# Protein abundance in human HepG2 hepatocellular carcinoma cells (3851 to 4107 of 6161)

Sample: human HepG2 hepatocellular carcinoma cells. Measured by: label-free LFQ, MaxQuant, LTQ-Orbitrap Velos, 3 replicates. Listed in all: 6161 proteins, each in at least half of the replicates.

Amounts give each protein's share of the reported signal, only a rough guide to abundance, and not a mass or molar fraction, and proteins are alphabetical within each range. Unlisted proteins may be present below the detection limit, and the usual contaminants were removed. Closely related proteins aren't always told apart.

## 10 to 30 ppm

  ABCB8
  ABHD5
  ABR
  ACAD10
  ADAM17
  AGO1
  AGPAT1
  AGR2
  ALG9
  ANKRD28
  ANKRD54
  APAF1
  ARFGAP3
  ARL3
  ARMC10
  ARMH3
  ARSL
  ATL3
  ATP11A
  BABAM1
  BACC1
  BNIP1
  C3orf26
  CASP4
  CASP6
  CCDC93
  CDCA2
  CDK5RAP1
  CENPK
  CHAMP1
  CHCHD4
  CHCHD6
  CHDH
  CHMP1A
  CLMN
  CLN5
  COL18A1
  COPS7A
  CPQ
  CRLF3
  CRYAB
  DDX28
  DDX51
  DDX55
  DHRS1
  DHX33
  DOCK5
  DOLPP1
  DOP1B
  DVL2
  ELMO1
  ELOA
  ENAH
  EP300
  EPN1
  ERAP2
  ESPN
  EXD2
  EZH2
  FADS1
  FAHD2A/FAHD2B
  FAM83G
  FARS2
  FBXL18
  FHL3
  FIP1L1
  FNBP1
  FNBP1L
  FTSJ1
  FUT8
  GCFC2
  GFER
  GGA3
  GHITM
  GINS4
  GLE1
  GLTP
  GPD1L
  GPD2
  GPX7
  GSTM1
  H2AZ1/H2AZ2
  HDHD5
  HERC4
  HIKESHI
  HIRA
  HSPBP1
  IGF1R
  IPO8
  IRF2BP2
  ISCA2
  ISCU
  ITPKA
  KCNAB2
  KMT2A
  LDLR
  LIG4
  LLPH
  LMBRD1
  LRRC8A
  LSM6
  LSM7
  LUC7L
  MAGI1
  MALSU1
  MAN1B1
  MAP1LC3B2/MAP1LC3B
  MAP4K5
  MBTD1
  MEAK7
  MED24
  MED4
  METTL16
  METTL5
  METTL8
  MFAP1
  MGAT1
  MICAL1
  MIF4GD
  MKRN2
  MOB2
  MORC2
  MPP7
  MRPL16
  MRPL2
  MRPL43
  MSH3
  MSI1
  MT-ND4
  MTERF3
  MTMR2
  MTUS1
  NAA30
  NAT14
  NDUFA2
  NDUFAF1
  NDUFAF3
  NDUFB11
  NGEF
  NHERF2
  NOL8
  NOP53
  NTPCR
  NUDT19
  NUP35
  NVL
  OTULIN
  PARS2
  PELO
  PEX19
  PEX5
  PHACTR4
  PHAX
  PI4KB
  PIAS1
  PIGU
  PIH1D1
  PIK3CB
  PIP4P1
  PIR
  PLD6
  PNKD
  PNPLA4
  POLD1
  POLR3F
  POM121C
  PPP1R11
  PSMD9
  PSME3IP1
  PTGR2
  PTGR3
  PTMS
  PTPN13
  PXN
  RABEP2
  RALBP1
  RAPGEF6
  RBFOX2
  RBKS
  RBM3
  RBM5
  RCOR3
  RDH10
  RETREG2
  RLIG1
  RPS19BP1
  RREB1
  SCAF8
  SDR39U1
  SENP3
  SIL1
  SLC25A17
  SLC25A21
  SLC29A1
  SLC30A9
  SLC35B2
  SLC39A10
  SMARCA2
  SMC5
  SMN1
  SNX17
  SORL1
  SOS1
  SRSF4
  SSH3
  STEAP3
  STK24
  STRIP1
  STUB1
  STX3
  STX6
  STX7
  SUDS3
  SUGP1
  TAF4
  TAOK3
  TARS3
  TERF2
  THADA
  THEM4
  TIMM17B
  TMA7
  TMEM201
  TMEM205
  TMEM230
  TMEM245
  TRAPPC6B
  TRIM32
  TRIP4
  TRUB2
  TSC2
  TSPAN9
  TTC4
  TTC9C
  UBAC2
  UBE2R2
  UBL7
  UBP1
  UBQLN2
  UCK2
  UNC13D
  UQCR10
  USP19
  USP4
  USP40
  UXS1
  VMA22
  VPS18
  VPS39
  VPS50
  WDR55
  WRAP53
  XRCC4
  YBX3
  YOD1
  YTHDC1
  ZNF318